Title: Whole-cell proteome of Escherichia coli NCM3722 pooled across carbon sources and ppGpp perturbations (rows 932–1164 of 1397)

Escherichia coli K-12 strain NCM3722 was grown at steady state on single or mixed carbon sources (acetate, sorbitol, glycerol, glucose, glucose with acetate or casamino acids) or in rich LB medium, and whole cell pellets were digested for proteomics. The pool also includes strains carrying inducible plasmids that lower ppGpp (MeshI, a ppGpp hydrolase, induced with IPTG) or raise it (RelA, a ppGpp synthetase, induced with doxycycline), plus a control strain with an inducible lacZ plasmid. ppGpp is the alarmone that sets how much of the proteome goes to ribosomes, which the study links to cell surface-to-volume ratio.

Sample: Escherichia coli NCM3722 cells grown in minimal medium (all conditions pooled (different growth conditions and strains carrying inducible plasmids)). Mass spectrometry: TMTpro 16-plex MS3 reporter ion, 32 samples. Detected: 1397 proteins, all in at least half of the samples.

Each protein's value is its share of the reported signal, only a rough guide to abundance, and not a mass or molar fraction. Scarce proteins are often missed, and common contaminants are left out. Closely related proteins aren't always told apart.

932. loiP, Metalloprotease LoiP [P25894] [41 ppm]
933. fdoG, Formate dehydrogenase-O major subunit [P32176] [40 ppm]
934. cpdA, 3',5'-cyclic adenosine monophosphate phosphodiesterase CpdA [P0AEW4] [40 ppm]
935. flgH, Flagellar L-ring protein [P0A6S0] [40 ppm]
936. glgP, Glycogen phosphorylase [P0AC86] [40 ppm]
937. yajL, Protein/nucleic acid deglycase 3 [Q46948] [40 ppm]
938. yecM, Protein YecM [P52007] [40 ppm]
939. hemN, Oxygen-independent coproporphyrinogen III oxidase [P32131] [39 ppm]
940. yciO, Uncharacterized protein YciO [P0AFR4] [39 ppm]
941. trpR, Trp operon repressor [P0A881] [39 ppm]
942. cmoB, tRNA U34 carboxymethyltransferase [P76291] [39 ppm]
943. lpxM, Lipid A biosynthesis myristoyltransferase [P24205] [39 ppm]
944. ycgR, Flagellar brake protein YcgR [P76010] [39 ppm]
945. mug, G/U mismatch-specific DNA glycosylase [P0A9H1] [39 ppm]
946. cobB, NAD-dependent protein deacylase [P75960] [39 ppm]
947. ruvB, Holliday junction branch migration complex subunit RuvB [P0A812] [38 ppm]
948. mukE, Chromosome partition protein MukE [P22524] [38 ppm]
949. cdd, Cytidine deaminase [P0ABF6] [38 ppm]
950. dkgB, Methylglyoxal reductase DkgB [P30863] [38 ppm]
951. ynfD, Uncharacterized protein YnfD [P76172] [38 ppm]
952. ubiD, 3-octaprenyl-4-hydroxybenzoate carboxy-lyase [P0AAB4] [37 ppm]
953. wecB, UDP-N-acetylglucosamine 2-epimerase [P27828] [37 ppm]
954. rnpA, Ribonuclease P protein component [P0A7Y8] [37 ppm]
955. fdoH, Formate dehydrogenase-O iron-sulfur subunit [P0AAJ5] [37 ppm]
956. greB, Transcription elongation factor GreB [P30128] [37 ppm]
957. pxpC, 5-oxoprolinase subunit C [P75745] [37 ppm]
958. yaaA, DNA-binding and peroxide stress resistance protein YaaA [P0A8I3] [37 ppm]
959. prfA, Peptide chain release factor RF1 [P0A7I0] [37 ppm]
960. psd, Phosphatidylserine decarboxylase proenzyme [P0A8K1] [36 ppm]
961. ttcA, tRNA-cytidine(32) 2-sulfurtransferase [P76055] [36 ppm]
962. lexA, LexA repressor [P0A7C2] [36 ppm]
963. mutS, DNA mismatch repair protein MutS [P23909] [36 ppm]
964. rlmI, Ribosomal RNA large subunit methyltransferase I [P75876] [36 ppm]
965. hpf, Ribosome hibernation promoting factor [P0AFX0] [36 ppm]
966. yfcH, Epimerase family protein YfcH [P77775] [36 ppm]
967. yigI, Medium/long-chain acyl-CoA thioesterase YigI [P0ADP2] [35 ppm]
968. pncA, Nicotinamidase [P21369] [35 ppm]
969. uvrA, UvrABC system protein A [P0A698] [35 ppm]
970. ycaC, Probable hydrolase YcaC [P21367] [35 ppm]
971. yajO, 1-deoxyxylulose-5-phosphate synthase YajO [P77735] [35 ppm]
972. lepB, Signal peptidase I [P00803] [34 ppm]
973. tsaE, tRNA threonylcarbamoyladenosine biosynthesis protein TsaE [P0AF67] [34 ppm]
974. yhfA, Protein YhfA [P0ADX1] [34 ppm]
975. oxyR, DNA-binding transcriptional dual regulator OxyR [P0ACQ4] [34 ppm]
976. rof, Protein rof [P0AFW8] [34 ppm]
977. fliL, Flagellar protein FliL [P0ABX8] [33 ppm]
978. ubiG, Ubiquinone biosynthesis O-methyltransferase [P17993] [33 ppm]
979. mnmG, tRNA uridine 5-carboxymethylaminomethyl modification enzyme MnmG [P0A6U3] [33 ppm]
980. queF, NADPH-dependent 7-cyano-7-deazaguanine reductase [Q46920] [33 ppm]
981. sthA, Soluble pyridine nucleotide transhydrogenase [P27306] [33 ppm]
982. gor, Glutathione reductase [P06715] [33 ppm]
983. trmD, tRNA (guanine-N(1)-)-methyltransferase [P0A873] [33 ppm]
984. ybeL, Uncharacterized protein YbeL [P0AAT9] [32 ppm]
985. yjjX, Inosine/xanthosine triphosphatase [P39411] [32 ppm]
986. recC, RecBCD enzyme subunit RecC [P07648] [32 ppm]
987. rsmI, Ribosomal RNA small subunit methyltransferase I [P67087] [32 ppm]
988. ugpB, sn-glycerol-3-phosphate-binding periplasmic protein UgpB [P0AG80] [32 ppm]
989. tgt, Queuine tRNA-ribosyltransferase [P0A847] [32 ppm]
990. radA, DNA repair protein RadA [P24554] [32 ppm]
991. murD, UDP-N-acetylmuramoylalanine--D-glutamate ligase [P14900] [32 ppm]
992. sbp, Sulfate-binding protein [P0AG78] [32 ppm]
993. ybcJ, Putative RNA-binding protein YbcJ [P0AAS7] [31 ppm]
994. phoU, Phosphate-specific transport system accessory protein PhoU [P0A9K7] [31 ppm]
995. gph, Phosphoglycolate phosphatase [P32662] [31 ppm]
996. tyrR, HTH-type transcriptional regulatory protein TyrR [P07604] [31 ppm]
997. dedD, Cell division protein DedD [P09549] [31 ppm]
998. rluF, Dual-specificity RNA pseudouridine synthase RluF [P32684] [31 ppm]
999. fadA, 3-ketoacyl-CoA thiolase FadA [P21151] [30 ppm]
1000. fecA, Fe(3+) dicitrate transport protein FecA [P13036] [30 ppm]
1001. trg, Methyl-accepting chemotaxis protein III [P05704] [30 ppm]
1002. lolD, Lipoprotein-releasing system ATP-binding protein LolD [P75957] [30 ppm]
1003. flgM, Negative regulator of flagellin synthesis [P0AEM4] [30 ppm]
1004. mnmE, tRNA modification GTPase MnmE [P25522] [30 ppm]
1005. glgA, Glycogen synthase [P0A6U8] [30 ppm]
1006. ucpA, Oxidoreductase UcpA [P37440] [30 ppm]
1007. otsA, Trehalose-6-phosphate synthase [P31677] [30 ppm]
1008. yciN, Protein YciN [P0AB61] [29 ppm]
1009. rpoN, RNA polymerase sigma-54 factor [P24255] [29 ppm]
1010. wecC, UDP-N-acetyl-D-mannosamine dehydrogenase [P27829] [29 ppm]
1011. mioC, Protein MioC [P03817] [29 ppm, seen in 30 of 32]
1012. pcnB, Poly(A) polymerase I [P0ABF1] [28 ppm]
1013. pspE, Thiosulfate sulfurtransferase PspE [P23857] [28 ppm]
1014. hmp, Flavohemoprotein [P24232] [28 ppm]
1015. ispA, Farnesyl diphosphate synthase [P22939] [28 ppm]
1016. rluC, Ribosomal large subunit pseudouridine synthase C [P0AA39] [28 ppm]
1017. oppF, Oligopeptide transport ATP-binding protein OppF [P77737] [28 ppm]
1018. fliG, Flagellar motor switch protein FliG [P0ABZ1] [27 ppm]
1019. ychN, Protein YchN [P0AB52] [27 ppm]
1020. mukF, Chromosome partition protein MukF [P60293] [27 ppm]
1021. dusA, tRNA-dihydrouridine(20/20a) synthase [P32695] [27 ppm]
1022. cbpA, Curved DNA-binding protein [P36659] [27 ppm]
1023. rsmB, Ribosomal RNA small subunit methyltransferase B [P36929] [27 ppm]
1024. ytfP, Gamma-glutamylcyclotransferase family protein YtfP [P0AE48] [27 ppm]
1025. murG, UDP-N-acetylglucosamine--N-acetylmuramyl-(pentapeptide) pyrophosphoryl-undecaprenol N-acetylglucosamine transferase [P17443] [27 ppm]
1026. secG, Protein-export membrane protein SecG [P0AG99] [27 ppm]
1027. fliD, Flagellar hook-associated protein 2 [P24216] [27 ppm]
1028. cydA, Cytochrome bd-I ubiquinol oxidase subunit 1 [P0ABJ9] [27 ppm]
1029. yheS, Probable ATP-binding protein YheS [P63389] [26 ppm]
1030. yheO, Uncharacterized protein YheO [P64624] [26 ppm]
1031. yhhM, Uncharacterized protein YhhM [P37615] [26 ppm]
1032. yghU, Disulfide-bond oxidoreductase YghU [Q46845] [26 ppm]
1033. pyrH, Uridylate kinase [P0A7E9] [26 ppm]
1034. mtnN, 5'-methylthioadenosine/S-adenosylhomocysteine nucleosidase [P0AF12] [26 ppm]
1035. dhaK, PEP-dependent dihydroxyacetone kinase, dihydroxyacetone-binding subunit DhaK [P76015] [26 ppm]
1036. uxuB, D-mannonate oxidoreductase [P39160] [26 ppm]
1037. gss, Bifunctional glutathionylspermidine synthetase/amidase [P0AES0] [26 ppm]
1038. ybhB, UPF0098 protein YbhB [P12994] [26 ppm]
1039. dhaL, PEP-dependent dihydroxyacetone kinase, ADP-binding subunit DhaL [P76014] [26 ppm]
1040. nadC, Nicotinate-nucleotide pyrophosphorylase [carboxylating] [P30011] [26 ppm]
1041. rng, Ribonuclease G [P0A9J0] [26 ppm]
1042. yejL, UPF0352 protein YejL [P0AD24] [25 ppm]
1043. mlaF, Intermembrane phospholipid transport system ATP-binding protein MlaF [P63386] [25 ppm]
1044. rlmE, Ribosomal RNA large subunit methyltransferase E [P0C0R7] [25 ppm]
1045. hflD, High frequency lysogenization protein HflD [P25746] [25 ppm]
1046. tolR, Tol-Pal system protein TolR [P0ABV6] [25 ppm]
1047. ydhF, Oxidoreductase YdhF [P76187] [25 ppm]
1048. ubiB, Probable protein kinase UbiB [P0A6A0] [25 ppm]
1049. thiI, tRNA sulfurtransferase [P77718] [25 ppm]
1050. glnG, DNA-binding transcriptional regulator NtrC [P0AFB8] [24 ppm]
1051. hemH, Ferrochelatase [P23871] [24 ppm]
1052. dkgA, Methylglyoxal reductase DkgA [Q46857] [24 ppm]
1053. murF, UDP-N-acetylmuramoyl-tripeptide--D-alanyl-D-alanine ligase [P11880] [24 ppm]
1054. yqfB, N(4)-acetylcytidine amidohydrolase [P67603] [24 ppm]
1055. fruK, 1-phosphofructokinase [P0AEW9] [24 ppm]
1056. cpdB, 2',3'-cyclic-nucleotide 2'-phosphodiesterase/3'-nucleotidase [P08331] [24 ppm]
1057. arcB, Aerobic respiration control sensor protein ArcB [P0AEC3] [24 ppm]
1058. wecE, dTDP-4-amino-4,6-dideoxygalactose transaminase [P27833] [24 ppm]
1059. blc, Outer membrane lipoprotein Blc [P0A901] [24 ppm]
1060. secY, Protein translocase subunit SecY [P0AGA2] [24 ppm]
1061. ydiZ, Uncharacterized protein YdiZ [P64479] [23 ppm]
1062. dnaB, Replicative DNA helicase DnaB [P0ACB0] [23 ppm]
1063. potA, Spermidine/putrescine import ATP-binding protein PotA [P69874] [23 ppm]
1064. fkpB, FKBP-type 16 kDa peptidyl-prolyl cis-trans isomerase [P0AEM0] [23 ppm]
1065. yqjC, Protein YqjC [P42616] [23 ppm]
1066. galK, Galactokinase [P0A6T3] [23 ppm]
1067. kdgK, 2-dehydro-3-deoxygluconokinase [P37647] [23 ppm]
1068. cpxP, Periplasmic protein CpxP [P0AE85] [23 ppm]
1069. ftsQ, Cell division protein FtsQ [P06136] [23 ppm]
1070. asmA, Protein AsmA [P28249] [23 ppm]
1071. rihA, Pyrimidine-specific ribonucleoside hydrolase RihA [P41409] [23 ppm]
1072. queC, 7-cyano-7-deazaguanine synthase [P77756] [22 ppm]
1073. hsdR, Type I restriction enzyme EcoKI endonuclease subunit [P08956] [22 ppm]
1074. tabA, Toxin-antitoxin biofilm protein TabA [P0AF96] [22 ppm]
1075. nadA, Quinolinate synthase [P11458] [22 ppm]
1076. murC, UDP-N-acetylmuramate--L-alanine ligase [P17952] [22 ppm]
1077. tolA, Tol-Pal system protein TolA [P19934] [22 ppm]
1078. rspR, HTH-type transcriptional repressor RspR [P0ACM2] [22 ppm]
1079. msbA, ATP-dependent lipid A-core flippase [P60752] [21 ppm]
1080. yoaB, RutC family protein YoaB [P0AEB7] [21 ppm]
1081. rpoE, ECF RNA polymerase sigma-E factor [P0AGB6] [21 ppm]
1082. ldcA, Murein tetrapeptide carboxypeptidase [P76008] [21 ppm]
1083. ybiV, Sugar phosphatase YbiV [P75792] [21 ppm]
1084. tcdA, tRNA threonylcarbamoyladenosine dehydratase [Q46927] [21 ppm]
1085. yehS, Uncharacterized protein YehS [P33355] [21 ppm]
1086. gabT, 4-aminobutyrate aminotransferase GabT [P22256] [21 ppm]
1087. moaD, Molybdopterin synthase sulfur carrier subunit [P30748] [21 ppm]
1088. yeiG, S-formylglutathione hydrolase YeiG [P33018] [21 ppm]
1089. epd, D-erythrose-4-phosphate dehydrogenase [P0A9B6] [21 ppm]
1090. mppA, Periplasmic murein peptide-binding protein MppA [P77348] [21 ppm]
1091. rlhA, 23S rRNA 5-hydroxycytidine C2501 synthase [P76104] [21 ppm]
1092. lldD, L-lactate dehydrogenase [P33232] [21 ppm]
1093. dppD, Dipeptide transport ATP-binding protein DppD [P0AAG0] [20 ppm]
1094. uvrY, Response regulator UvrY [P0AED5] [20 ppm]
1095. yegP, UPF0339 protein YegP [P76402] [20 ppm]
1096. livF, High-affinity branched-chain amino acid transport ATP-binding protein LivF [P22731] [20 ppm]
1097. tmk, Thymidylate kinase [P0A720] [20 ppm]
1098. yfcZ, UPF0381 protein YfcZ [P0AD33] [20 ppm]
1099. tatB, Sec-independent protein translocase protein TatB [P69425] [20 ppm]
1100. yqjG, Glutathionyl-hydroquinone reductase YqjG [P42620] [20 ppm]
1101. tonB, Protein TonB [P02929] [20 ppm]
1102. rsxC, Ion-translocating oxidoreductase complex subunit C [P77611] [19 ppm]
1103. dadA, D-amino acid dehydrogenase [P0A6J5] [19 ppm]
1104. hsdS, Type I restriction enzyme EcoKI specificity subunit [P05719] [19 ppm]
1105. purN, Phosphoribosylglycinamide formyltransferase [P08179] [19 ppm]
1106. cmoA, Carboxy-S-adenosyl-L-methionine synthase [P76290] [19 ppm]
1107. yjcH, Inner membrane protein YjcH [P0AF54] [19 ppm]
1108. tamB, Translocation and assembly module subunit TamB [P39321] [19 ppm]
1109. pldA, Phospholipase A1 [P0A921] [19 ppm]
1110. fadD, Long-chain-fatty-acid--CoA ligase [P69451] [19 ppm, seen in 16 of 32]
1111. hscB, Co-chaperone protein HscB [P0A6L9] [19 ppm]
1112. ybfF, Esterase YbfF [P75736] [19 ppm]
1113. ydhQ, Protein YdhQ [P77552] [19 ppm]
1114. malT, HTH-type transcriptional regulator MalT [P06993] [18 ppm]
1115. yfaY, NMN amidohydrolase-like protein YfaY [P77808] [18 ppm]
1116. deoA, Thymidine phosphorylase [P07650] [18 ppm]
1117. gutQ, Arabinose 5-phosphate isomerase GutQ [P17115] [18 ppm]
1118. mgsA, Methylglyoxal synthase [P0A731] [18 ppm]
1119. alaA, Glutamate-pyruvate aminotransferase AlaA [P0A959] [18 ppm]
1120. dapE, Succinyl-diaminopimelate desuccinylase [P0AED7] [18 ppm]
1121. yihX, Alpha-D-glucose 1-phosphate phosphatase YihX [P0A8Y3] [18 ppm]
1122. mrcA, Penicillin-binding protein 1A [P02918] [18 ppm]
1123. fepC, Ferric enterobactin transport ATP-binding protein FepC [P23878] [18 ppm]
1124. rspB, Starvation-sensing protein RspB [P38105] [18 ppm]
1125. lpxD, UDP-3-O-(3-hydroxymyristoyl)glucosamine N-acyltransferase [P21645] [18 ppm]
1126. artP, Arginine transport ATP-binding protein ArtP [P0AAF6] [18 ppm]
1127. bolA, DNA-binding transcriptional regulator BolA [P0ABE2] [18 ppm]
1128. fre, NAD(P)H-flavin reductase [P0AEN1] [18 ppm]
1129. yddB, Uncharacterized protein YddB [P31827] [18 ppm]
1130. nemA, N-ethylmaleimide reductase [P77258] [18 ppm]
1131. ptsP, Phosphoenolpyruvate-dependent phosphotransferase system [P37177] [18 ppm, seen in 16 of 32]
1132. flgK, Flagellar hook-associated protein 1 [P33235] [17 ppm]
1133. pncC, Nicotinamide-nucleotide amidohydrolase PncC [P0A6G3] [17 ppm]
1134. eutB, Ethanolamine ammonia-lyase large subunit [P0AEJ6] [17 ppm]
1135. cysG, Siroheme synthase [P0AEA8] [17 ppm]
1136. secF, Protein translocase subunit SecF [P0AG93] [16 ppm]
1137. uspG, Universal stress protein UP12 [P39177] [16 ppm]
1138. fliF, Flagellar M-ring protein [P25798] [16 ppm]
1139. lpxC, UDP-3-O-acyl-N-acetylglucosamine deacetylase [P0A725] [16 ppm]
1140. glgB, 1,4-alpha-glucan branching enzyme GlgB [P07762] [16 ppm]
1141. msrA, Peptide methionine sulfoxide reductase MsrA [P0A744] [16 ppm]
1142. pqqU, Pyrroloquinoline quinone transporter [P76115] [16 ppm]
1143. ynjE, Thiosulfate sulfurtransferase YnjE [P78067] [16 ppm]
1144. tesB, Acyl-CoA thioesterase 2 [P0AGG2] [16 ppm]
1145. avtA, Valine--pyruvate aminotransferase [P09053] [15 ppm]
1146. metR, HTH-type transcriptional regulator MetR [P0A9F9] [15 ppm]
1147. pxpB, 5-oxoprolinase subunit B [P0AAV4] [15 ppm]
1148. ggt, Glutathione hydrolase proenzyme [P18956] [15 ppm]
1149. sufD, Iron-sulfur cluster assembly protein SufD [P77689] [15 ppm]
1150. slmA, Nucleoid occlusion factor SlmA [P0C093] [15 ppm]
1151. fabR, HTH-type transcriptional repressor FabR [P0ACU5] [15 ppm]
1152. putA, Bifunctional protein PutA [P09546] [15 ppm]
1153. zapD, Cell division protein ZapD [P36680] [15 ppm]
1154. moaE, Molybdopterin synthase catalytic subunit [P30749] [15 ppm]
1155. pspB, Phage shock protein B [P0AFM9] [15 ppm]
1156. rluD, Ribosomal large subunit pseudouridine synthase D [P33643] [14 ppm]
1157. chrR, Quinone reductase [P0AGE6] [14 ppm]
1158. mdoD, Glucans biosynthesis protein D [P40120] [14 ppm]
1159. moeA, Molybdopterin molybdenumtransferase [P12281] [14 ppm]
1160. fmt, Methionyl-tRNA formyltransferase [P23882] [14 ppm]
1161. pqiB, Intermembrane transport protein PqiB [P43671] [14 ppm]
1162. yhbW, Luciferase-like monooxygenase [P0ADV5] [14 ppm]
1163. ycbX, Uncharacterized protein YcbX [P75863] [14 ppm]
1164. thiL, Thiamine-monophosphate kinase [P0AGG0] [14 ppm]